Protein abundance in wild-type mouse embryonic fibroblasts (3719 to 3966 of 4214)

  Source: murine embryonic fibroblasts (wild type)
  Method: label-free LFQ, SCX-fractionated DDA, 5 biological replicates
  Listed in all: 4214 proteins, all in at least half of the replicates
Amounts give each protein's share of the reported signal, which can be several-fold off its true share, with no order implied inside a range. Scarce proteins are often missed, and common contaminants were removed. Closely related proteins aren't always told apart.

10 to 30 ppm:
Symbol	Accession	Protein name
Abcb7	Q61102	Iron-sulfur clusters transporter ABCB7, mitochondrial
Abhd16a	Q9Z1Q2	Phosphatidylserine lipase ABHD16A
Ablim1	Q8K4G5	Actin-binding LIM protein 1
Add3	Q9QYB5	Gamma-adducin
Afg1l	Q3V384	AFG1-like ATPase
Arhgef18	Q6P9R4	Rho guanine nucleotide exchange factor 18
Arhgef25	Q9CWR0	Rho guanine nucleotide exchange factor 25
Aspscr1	Q8VBT9	Tether containing UBX domain for GLUT4
Atp2c1	Q80XR2	Calcium-transporting ATPase type 2C member 1
Bcas3	Q8CCN5	BCAS3 microtubule associated cell migration factor
Btaf1	E9QAE3	B-TFIID TATA-box binding protein associated factor 1
Ccm2	Q8K2Y9	Cerebral cavernous malformations protein 2 homolog
Ccny	Q8BGU5	Cyclin-Y
Cd109	Q8R422	CD109 antigen
Cdc42ep5	Q9Z0X0	Cdc42 effector protein 5
Cdkn2b	P55271	Cyclin-dependent kinase 4 inhibitor B
Cdr2l	A2A6T1	Cerebellar degeneration-related protein 2-like
Chd1	P40201	Chromodomain-helicase-DNA-binding protein 1
Chd8	Q09XV5	Chromodomain-helicase-DNA-binding protein 8
Cpd	O89001	Carboxypeptidase D
Csf1	P07141	Macrophage colony-stimulating factor 1
Csnk1g3/Csnk1g2	Q8C4X2	Casein kinase I isoform gamma-3
Cstf2t	Q8C7E9	Cleavage stimulation factor subunit 2 tau variant
Ctif	Q6PEE2	CBP80/20-dependent translation initiation factor
Cul7	Q8VE73	Cullin-7
Dda1	Q9D9Z5	DET1- and DDB1-associated protein 1
Ddx24	Q9ESV0	ATP-dependent RNA helicase DDX24
Dguok	Q9QX60	Deoxyguanosine kinase, mitochondrial
Dhx37	Q6NZL1	DEAH (Asp-Glu-Ala-His) box polypeptide 37
Dhx57	Q6P5D3	Putative ATP-dependent RNA helicase DHX57
Dmac2l	Q9CRA7	ATP synthase subunit s, mitochondrial
Erlin1	Q91X78	Erlin-1
Exosc3	Q7TQK4	Exosome complex component RRP40
Fmnl3	Q6ZPF4	Formin-like protein 3
Gabpa	Q00422	GA-binding protein alpha chain
Gale	Q8R059	UDP-glucose 4-epimerase
Galm	Q8K157	Galactose mutarotase
Galnt1	O08912	Polypeptide N-acetylgalactosaminyltransferase 1
Gbe1	Q9D6Y9	1,4-alpha-glucan-branching enzyme
Gfer	P56213	FAD-linked sulfhydryl oxidase ALR
Gja1	P23242	Gap junction alpha-1 protein
Gsdmd	Q9D8T2	Gasdermin-D
Hpf1	Q8CFE2	Histone PARylation factor 1
Hspa12b	Q9CZJ2	Heat shock 70 kDa protein 12B
Iqsec1	Q8R0S2	IQ motif and SEC7 domain-containing protein 1
Irak4	Q8R4K2	Interleukin-1 receptor-associated kinase 4
Kifap3	P70188	Kinesin-associated protein 3
Klc3	Q91W40	Kinesin light chain 3
Klhl22	Q99JN2	Kelch-like protein 22
Las1l	A2BE28	Ribosomal biogenesis protein LAS1L
Ltv1	Q6NSQ7	Protein LTV1 homolog
Maea	Q4VC33	E3 ubiquitin-protein transferase MAEA
Man2c1	Q91W89	Alpha-mannosidase 2C1
Mettl16	Q9CQG2	RNA N(6)-adenosine-methyltransferase METTL16
Mlkl	Q9D2Y4	Mixed lineage kinase domain-like protein
Mrpl44	Q9CY73	Large ribosomal subunit protein mL44
Mrps11	Q9DCA2	Small ribosomal subunit protein uS11m
Mrps21	P58059	Small ribosomal subunit protein bS21m
Mrtfa	Q8K4J6	Myocardin-related transcription factor A
Msh2	P43247	DNA mismatch repair protein Msh2
Mtif2	Q91YJ5	Translation initiation factor IF-2, mitochondrial
Mtnd5	P03921	NADH-ubiquinone oxidoreductase chain 5
Mtpap	Q9D0D3	Poly(A) RNA polymerase, mitochondrial
Myo18a	Q9JMH9	Unconventional myosin-XVIIIa
Myo6	Q64331	Unconventional myosin-VI
Ncbp3	Q8BZR9	Nuclear cap-binding protein subunit 3
Nfatc4	Q8K120	Nuclear factor of activated T-cells, cytoplasmic 4
Nfxl1	E9Q8I7	Nuclear transcription factor, X-box binding-like 1
Nt5c3a	Q9D020	Cytosolic 5'-nucleotidase 3A
Ntpcr	Q9CQA9	Cancer-related nucleoside-triphosphatase homolog
Nup188	Q6ZQH8	Nucleoporin NUP188
Nvl	Q9DBY8	Nuclear valosin-containing protein-like
Ocrl	Q6NVF0	Inositol polyphosphate 5-phosphatase OCRL
Odr4	Q4PJX1	Protein odr-4 homolog
Pank4	Q80YV4	4'-phosphopantetheine phosphatase
Pard3	Q99NH2	Partitioning defective 3 homolog
Phaf1	Q922R1	Phagosome assembly factor 1
Pkp2	Q9CQ73	Plakophilin-2
Plekha2	Q9ERS5	Pleckstrin homology domain-containing family A member 2
Pmm1	O35621	Phosphomannomutase 1
Pno1	Q9CPS7	RNA-binding protein PNO1
Ppip5k2	Q6ZQB6	Inositol hexakisphosphate and diphosphoinositol-pentakisphosphate kinase 2
Prpf39	Q8K2Z2	Pre-mRNA-processing factor 39
Psme4	Q5SSW2	Proteasome activator complex subunit 4
Ptpn14	Q62130	Tyrosine-protein phosphatase non-receptor type 14
Rars2	Q3U186	Probable arginine--tRNA ligase, mitochondrial
Rbm19	Q8R3C6	Probable RNA-binding protein 19
Rfc3	Q8R323	Replication factor C subunit 3
Rgs10	Q9CQE5	Regulator of G-protein signaling 10
Rictor	Q6QI06	Rapamycin-insensitive companion of mTOR
Riox2	Q8CD15	Ribosomal oxygenase 2
Rmdn3	Q3UJU9	Regulator of microtubule dynamics protein 3
Rnf7	Q9WTZ1	RING-box protein 2
Rprd1a	Q8VDS4	Regulation of nuclear pre-mRNA domain-containing protein 1A
Rsrc1	Q9DBU6	Serine/Arginine-related protein 53
Rtf1	A2AQ19	RNA polymerase-associated protein RTF1 homolog
Samd9l	Q69Z37	Sterile alpha motif domain-containing protein 9-like
Sh3bp4	Q921I6	SH3 domain-binding protein 4
Sh3d19	Q91X43	SH3 domain-containing protein 19
Shroom4	Q1W617	Protein Shroom4
Slx9	P58468	Ribosome biogenesis protein SLX9 homolog
Smpdl3a	P70158	Cyclic GMP-AMP phosphodiesterase SMPDL3A
Snx24	Q9CRB0	Sorting nexin-24
Sord	Q64442	Sorbitol dehydrogenase
Sulf2	Q8CFG0	Extracellular sulfatase Sulf-2
Sumf1	Q8R0F3	Formylglycine-generating enzyme
Suox	Q8R086	Sulfite oxidase, mitochondrial
Tacc1	Q6Y685	Transforming acidic coiled-coil-containing protein 1
Tarbp2	P97473	RISC-loading complex subunit TARBP2
Tars2	Q3UQ84	Threonine--tRNA ligase, mitochondrial
Tbc1d2	B1AVH7	TBC1 domain family member 2A
Tbl3	Q8C4J7	Transducin beta-like protein 3
Tefm	Q5SSK3	Transcription elongation factor, mitochondrial
Tmed3	Q78IS1	Transmembrane emp24 domain-containing protein 3
Tmem11	Q8BK08	Transmembrane protein 11, mitochondrial
Tox4	Q8BU11	TOX high mobility group box family member 4
Tpmt	O55060	Thiopurine S-methyltransferase
Trappc13	Q3TIR1	Trafficking protein particle complex subunit 13
Trappc9	Q3U0M1	Trafficking protein particle complex subunit 9
Trim12c	D3Z3L3	Tripartite motif-containing 12C
Trp53rkb	Q543M9	non-specific serine/threonine protein kinase
Ttc28	Q80XJ3	Tetratricopeptide repeat protein 28
Ttpal	Q9D3D0	Alpha-tocopherol transfer protein-like
Ubtd1	Q91WB7	Ubiquitin domain-containing protein 1
Vps39	Q8R5L3	Vam6/Vps39-like protein
Vps50	Q8CI71	Syndetin
Wdfy3	Q6VNB8	WD repeat and FYVE domain-containing protein 3
Wdr45	Q91VM3	WD repeat domain phosphoinositide-interacting protein 4
Znf148	Q61624	Zinc finger protein 148
Znf330	Q922H9	Zinc finger protein 330
Znf598	Q80YR4	E3 ubiquitin-protein ligase ZNF598

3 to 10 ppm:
Gene name	Accession	Protein
Abcb10	Q9JI39	ATP-binding cassette sub-family B member 10, mitochondrial
Acsl3	Q9CZW4	Fatty acid CoA ligase Acsl3
Adar	Q99MU3	Double-stranded RNA-specific adenosine deaminase
Adck1	Q9D0L4	AarF domain-containing protein kinase 1
Adh1	P00329	Alcohol dehydrogenase 1
Aen	Q9CZI9	Apoptosis-enhancing nuclease
Ank3	G5E8K5	Ankyrin-3
Anxa8	O35640	Annexin A8
Appl2	Q8K3G9	DCC-interacting protein 13-beta
Arfrp1	Q8BXL7	ADP-ribosylation factor-related protein 1
Arhgap25	Q8BYW1	Rho GTPase-activating protein 25
Arl14ep	Q8BIX3	ARL14 effector protein
Atg12	Q9CQY1	Ubiquitin-like protein ATG12
Bltp3b	A2RSJ4	Bridge-like lipid transfer protein family member 3B
Camsap1	A2AHC3	Calmodulin-regulated spectrin-associated protein 1
Casc3	Q8K3W3	Protein CASC3
Ccdc80	Q8R2G6	Coiled-coil domain-containing protein 80
Ccdc88a	Q5SNZ0	Girdin
Ccn4	O54775	CCN family member 4
Cdk12	Q14AX6	Cyclin-dependent kinase 12
Cdk2	P97377	Cyclin-dependent kinase 2
Crbn	Q8C7D2	Protein cereblon
Crnkl1	P63154	Crooked neck-like protein 1
Custos	Q3UY34	Protein CUSTOS
Cwc27	Q3TKY6	Spliceosome-associated protein CWC27 homolog
Cybb	Q61093	NADPH oxidase 2
Cyhr1	Q9QXA1	Cysteine and histidine-rich protein 1
Cyth3	O08967	Cytohesin-3
Dclk1	Q9JLM8	Serine/threonine-protein kinase DCLK1
Ddx51	Q6P9R1	ATP-dependent RNA helicase DDX51
Desi1	Q9CQT7	Desumoylating isopeptidase 1
Dido1	Q8C9B9	Death-inducer obliterator 1
Dock2	Q8C3J5	Dedicator of cytokinesis protein 2
Dph1	Q5NCQ5	2-(3-amino-3-carboxypropyl)histidine synthase subunit 1
Ehbp1l1	Q99MS7	EH domain-binding protein 1-like protein 1
Endod1	Q8C522	Endonuclease domain-containing 1 protein
Ercc3	P49135	General transcription and DNA repair factor IIH helicase/translocase subunit XPB
Extl2	Q9ES89	Exostosin-like 2
Fcho2	Q3UQN2	F-BAR domain only protein 2
Fmnl1	Q9JL26	Formin-like protein 1
Gcc1	Q9D4H2	GRIP and coiled-coil domain-containing protein 1
Glce	Q9EPS3	D-glucuronyl C5-epimerase
Golga7	Q91W53	Golgin subfamily A member 7
Gorasp1	Q91X51	Golgi reassembly-stacking protein 1
Gpsm1	Q6IR34	G-protein-signaling modulator 1
Grb14	Q9JLM9	Growth factor receptor-bound protein 14
Hgh1	Q8C3I8	Protein HGH1 homolog
Hspa12a	Q8K0U4	Heat shock 70 kDa protein 12A
Hycc1	Q6P9N1	Hyccin
Isy1	Q69ZQ2	Pre-mRNA-splicing factor ISY1 homolog
Klc4	Q9DBS5	Kinesin light chain 4
Lpcat2	Q8BYI6	Lysophosphatidylcholine acyltransferase 2
Ltbp1	Q8CG19	Latent-transforming growth factor beta-binding protein 1
Mdn1	A2ANY6	Midasin
Med1	Q925J9	Mediator of RNA polymerase II transcription subunit 1
Mgat1	P27808	Alpha-1,3-mannosyl-glycoprotein 2-beta-N-acetylglucosaminyltransferase
Mki67	E9PVX6	Proliferation marker protein Ki-67
Mlycd	Q99J39	Malonyl-CoA decarboxylase, mitochondrial
Mmp2	P33434	72 kDa type IV collagenase
Mrpl53	Q9D1H8	Large ribosomal subunit protein mL53
Mrpl9	Q99N94	Large ribosomal subunit protein bL9m
Ncdn	Q9Z0E0	Neurochondrin
Ncf4	P97369	Neutrophil cytosol factor 4
Ndufaf4	Q9D1H6	NADH dehydrogenase [ubiquinone] 1 alpha subcomplex assembly factor 4
Nudt16	Q6P3D0	U8 snoRNA-decapping enzyme
Oas1a	P11928	2'-5'-oligoadenylate synthase 1A
Osbpl1a	Q91XL9	Oxysterol-binding protein-related protein 1
Osbpl3	Q9DBS9	Oxysterol-binding protein-related protein 3
Parp4	E9PYK3	Protein mono-ADP-ribosyltransferase PARP4
Pbrm1	Q8BSQ9	Protein polybromo-1
Pde4dip	Q80YT7	Myomegalin
Phc2	Q9QWH1	Polyhomeotic-like protein 2
Plekha5	E9Q6H8	Pleckstrin homology domain containing, family A member 5
Ppm1b	P36993	Protein phosphatase 1B
Ppp2r5a	Q6PD03	Serine/threonine-protein phosphatase 2A 56 kDa regulatory subunit alpha isoform
Ppp3cb	P48453	Serine/threonine-protein phosphatase 2B catalytic subunit beta isoform
Prkci	Q62074	Protein kinase C iota type
Qsox2	Q3TMX7	Sulfhydryl oxidase 2
R3hcc1	Q8BSI6	R3H and coiled-coil domain-containing protein 1
Rab3a	P63011	Ras-related protein Rab-3A
Rabl6	Q5U3K5	Rab-like protein 6
Rbm42	Q91V81	RNA-binding protein 42
Rbm6	S4R1W5	RNA binding motif protein 6
Ripk2	P58801	Receptor-interacting serine/threonine-protein kinase 2
Rps6ka1	P18653	Ribosomal protein S6 kinase alpha-1
Sipa1	P46062	Signal-induced proliferation-associated protein 1
Skt	A2AQ25	Sickle tail protein
Slc12a9	Q99MR3	Solute carrier family 12 member 9
Slc27a1	Q60714	Long-chain fatty acid transport protein 1
Slc4a1ap	E9Q585	Solute carrier family 4 (anion exchanger), member 1, adaptor protein
Slc5a3	Q9JKZ2	Sodium/myo-inositol cotransporter
Smad1	P70340	Mothers against decapentaplegic homolog 1
Smg8	Q8VE18	Nonsense-mediated mRNA decay factor SMG8
Ss18	Q62280	Protein SSXT
Stat5b	P42232	Signal transducer and activator of transcription 5B
Stx2	Q00262	Syntaxin-2
Synj1	Q8CHC4	Synaptojanin-1
Tapbp	Q9R233	Tapasin
Tbk1	Q9WUN2	Serine/threonine-protein kinase TBK1
Tcaf2	Q921K8	TRPM8 channel-associated factor 2
Tdrd3	Q91W18	Tudor domain-containing protein 3
Tmem168	Q91VX9	Transmembrane protein 168
Tnrc6b	Q8BKI2	Trinucleotide repeat-containing gene 6B protein
Trabd	Q99JY4	TraB domain-containing protein
Trim33	Q99PP7	E3 ubiquitin-protein ligase TRIM33
Trip6	Q9Z1Y4	Thyroid receptor-interacting protein 6
Trmu	Q9DAT5	Mitochondrial tRNA-specific 2-thiouridylase 1
Tubgcp3	P58854	Gamma-tubulin complex component 3
Ubr3	Q5U430	E3 ubiquitin-protein ligase UBR3
Ubr5	Q80TP3	E3 ubiquitin-protein ligase UBR5
Uros	P51163	Uroporphyrinogen-III synthase
Vcan	Q62059	Versican core protein
Wdr74	Q8VCG3	WD repeat-containing protein 74
Wiz	O88286	Protein Wiz
Xpnpep3	B7ZMP1	Xaa-Pro aminopeptidase 3
Zmym2	Q9CU65	Zinc finger MYM-type protein 2
Zmynd8	Q3U1M7	Zinc finger, MYND-type containing 8